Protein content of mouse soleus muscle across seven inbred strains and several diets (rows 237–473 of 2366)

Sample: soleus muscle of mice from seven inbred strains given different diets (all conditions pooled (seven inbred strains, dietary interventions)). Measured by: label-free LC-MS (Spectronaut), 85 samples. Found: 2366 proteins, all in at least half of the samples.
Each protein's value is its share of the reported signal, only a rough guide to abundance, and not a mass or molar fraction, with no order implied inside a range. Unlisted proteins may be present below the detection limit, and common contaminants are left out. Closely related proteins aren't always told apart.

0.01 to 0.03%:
Acads [Q07417]
Acadvl [P50544]
Acat1 [Q8QZT1]
Acot1/Acot2 [O55137]
Acot2 [Q9QYR9]
Acsl1 [P41216]
Adh5 [P28474]
Aldh2 [P47738]
Ank1 [Q02357]
Anp32a [O35381]
Anxa2 [P07356]
Anxa5 [P48036]
Anxa6 [P14824]
Apoc1 [P34928]
Apoc3 [P33622]
Arf5 [P84084]
Aspn [Q99MQ4]
Atp2a1 [Q8R429]
Atp2a3/Atp2a1 [Q64518]
Atp5mg [Q9CPQ8]
Atp5po [Q9DB20]
Banf1 [O54962]
Ca2 [P00920]
Calr [P14211]
Casq2 [O09161]
Cast [P51125]
Cavin2 [Q63918]
Cd34 [Q64314]
Cdv3 [Q4VAA2]
Ces1c [P23953]
Chchd3 [Q9CRB9]
Ckb [Q04447]
Cltb [Q6IRU5]
Clu [Q06890]
Cmpk1 [Q9DBP5]
Col15a1 [O35206]
Col5a2 [Q3U962]
Coq8a [Q60936]
Coq9 [Q8K1Z0]
Cox7a1 [P56392]
Cox7c [P17665]
Cpa3 [P15089]
Csrp1 [P97315]
Ctsb [P10605]
Cyb5a [P56395]
Cyc1 [Q9D0M3]
Dag1 [Q62165]
Decr1 [Q9CQ62]
Dpt [Q9QZZ6]
Echs1 [Q8BH95]
Eef1a2 [P62631]
Eef1b [O70251]
Eef1d [P57776]
Eef2 [P58252]
Ehd2 [Q8BH64]
Eif4b [Q8BGD9]
Eif4h [Q9WUK2]
Ensa [P60840]
Epdr1 [Q99M71]
Fabp5 [Q05816]
Fbn1 [Q61554]
Fetub [Q9QXC1]
Fga [E9PV24]
Fhl3 [Q9R059]
Fkbp3 [Q62446]
Fus [P56959]
Gc [P21614]
Glrx [Q9QUH0]
Gpd1 [P13707]
Gpx3 [P46412]
Gsn [P13020]
Gstm1 [P10649]
Gyg1 [Q9R062]
H1-0 [P10922]
Hadha [Q8BMS1]
Hadhb [Q99JY0]
Hdgf [P51859]
Hmgn2 [P09602]
Hnrnpa3 [Q8BG05]
Hspa5 [P20029]
Hspa9 [P38647]
Hspb8 [Q9JK92]
Hspd1 [P63038]
Kgd4 [Q9CQX8]
Lmcd1 [Q8VEE1]
Lmna [P48678]
Macrod1 [Q922B1]
Mapt [P10637]
Mcpt4 [P21812]
Mtatp8 [P03930]
Mug1 [P28665]
Mup17/Mup1/Mup2 [B5X0G2]
Mustn1 [Q99JI1]
Mybpc2 [Q5XKE0]
Myl4 [P09541]
Myot [Q9JIF9]
Naca [P70670]
Ndufa13 [Q9ERS2]
Ndufa2 [Q9CQ75]
Ndufb10 [Q9DCS9]
Ndufb8 [Q9D6J5]
Ndufs1 [Q91VD9]
Ndufs3 [Q9DCT2]
Nedd8 [P29595]
Nipsnap2 [O55126]
Nutf2 [P61971]
Oxct1 [Q9D0K2]
P4hb [P09103]
Pcp4l1 [Q6W8Q3]
Pdap1 [Q3UHX2]
Pdcd5 [P56812]
Pdha1 [P35486]
Pdia3 [P27773]
Pfkm [P47857]
Pfn1 [P62962]
Pgp [Q8CHP8]
Phpt1 [Q9DAK9]
Plin4 [O88492]
Ppp1r2 [Q9DCL8]
Prdx4 [O08807]
Prx [O55103]
Ptms [Q9D0J8]
Rplp1 [P47955]
Rps19 [Q9CZX8]
Rps21 [Q9CQR2]
Rps28 [P62858]
Rtn2 [O70622]
S100a4 [P07091]
Sdhb [Q9CQA3]
Serbp1 [Q9CY58]
Serpina3m [Q03734]
Serpinb6 [Q60854]
Serpinc1 [P32261]
Sh3bgr [Q9WUZ7]
Skp1 [Q9WTX5]
Slc25a3 [Q8VEM8]
Sncg [Q9Z0F7]
Suclg1 [Q9WUM5]
Synpo [Q8CC35]
Tagln2 [Q9WVA4]
Tmod4 [Q9JLH8]
Ttn [A2ASS6]
Tuba4a [P68368]
Tubb4b/Tubb5/Tubb2a/… [P68372]
Tubb5 [P99024]
Tufm [Q8BFR5]
Ube2v1/Ube2v2 [Q9CZY3]
Uqcr10 [Q8R1I1]
Uqcrc1 [Q9CZ13]
Uqcrc2 [Q9DB77]
Vapb [Q9QY76]
Vcp [Q01853]
Vdac1 [Q60932]
Wdr1 [O88342]
Xirp1 [O70373]
Ywhag [P61982]

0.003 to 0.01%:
Ablim1 [Q8K4G5]
Acot13 [Q9CQR4]
Acp1 [Q9D358]
Adh1 [P00329]
Alad [P10518]
Aldh6a1 [Q9EQ20]
Anxa1 [P10107]
Atp5if1 [O35143]
Blvrb [Q923D2]
Btf3l4 [Q9CQH7]
C3 [P01027]
Cdc42 [P60766]
Cfd [P03953]
Cfl1 [P18760]
Chmp4b [Q9D8B3]
Cilp2 [D3Z7H8]
Clta [O08585]
Cox17 [P56394]
Cttn [Q60598]
Cyb5b [Q9CQX2]
Dctn2 [Q99KJ8]
Dlat [Q8BMF4]
Dmd [P11531]
Dstn [Q9R0P5]
Dynlrb1 [P62627]
Eif3j1/Eif3j2 [Q3UGC7]
Elob [P62869]
Fam162a [Q9D6U8]
Flnc [Q8VHX6]
Fxyd6 [Q9D164]
Glrx5 [Q80Y14]
Gpx1 [P11352]
Hdhd2 [Q3UGR5]
Hnrnpab [Q99020]
Hnrnpk [P61979]
Idh3g [P70404]
Impa1 [O55023]
Itgb1 [P09055]
Klhl41 [A2AUC9]
Lamtor5 [Q9D1L9]
Lasp1 [Q61792]
Mlip [Q5FW52]
Naxe [Q8K4Z3]
Ndufa8 [Q9DCJ5]
Nptn [P97300]
Ogdh [Q60597]
Pacsin3 [Q99JB8]
Pafah1b2 [Q61206]
Pbxip1 [Q3TVI8]
Pdia6 [Q922R8]
Pgam1 [Q9DBJ1]
Pgls [Q9CQ60]
Pin1 [Q9QUR7]
Pkia [P63248]
Plin1 [Q8CGN5]
Plin3 [Q9DBG5]
Ppp2ca [P63330]
Ppp3r1 [Q63810]
Rhoc/Rhoa [Q62159]
Rps12 [P63323]
Rtn4 [Q99P72]
S100a1 [P56565]
S100a13 [P97352]
Scp2 [P32020]
Sdha [Q8K2B3]
Sdhaf4 [Q8BTE0]
Serpinf2 [Q61247]
Slmap [Q3URD3]
Smtnl1 [Q99LM3]
Stip1 [Q60864]
Synj2bp [Q9D6K5]
Thbs4 [Q9Z1T2]
Thy1 [P01831]
Timm8b [P62077]
Tkt [P40142]
Tpd52l2 [Q9CYZ2]
Tubb2a/Tubb2b [Q7TMM9]
Txn2 [P97493]
Txndc17 [Q9CQM5]
Uba1 [Q02053]
Ugp2 [Q91ZJ5]